Title: BP0641 (Exported protein), Bordetella pertussis [Q7VS15]

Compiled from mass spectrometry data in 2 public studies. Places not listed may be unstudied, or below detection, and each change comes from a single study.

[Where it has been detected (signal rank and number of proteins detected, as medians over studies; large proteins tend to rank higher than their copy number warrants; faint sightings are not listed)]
• cultured cells	#650 of 1700 (2 studies, 420 to 880)

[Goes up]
• hfq deletion vs wild type, both in iron-depleted medium, in Bordetella pertussis Tohama I cultured in Steiner-Scholte medium: quantified only in hfq mutant iron-depleted (n=4)
• iron-depleted vs iron-replete medium, hfq mutant, in Bordetella pertussis Tohama I cultured in Steiner-Scholte medium: 4x (n=4)
• 50 mM MgSO4 modulating conditions vs non-modulating conditions, in wild type, in Bordetella pertussis Tohama I cells grown in Stainer-Scholte medium: 3.2x (n=5)

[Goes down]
• iron-depleted vs iron-replete medium, wild type, in Bordetella pertussis Tohama I cultured in Steiner-Scholte medium: quantified only in WT iron-replete (n=4)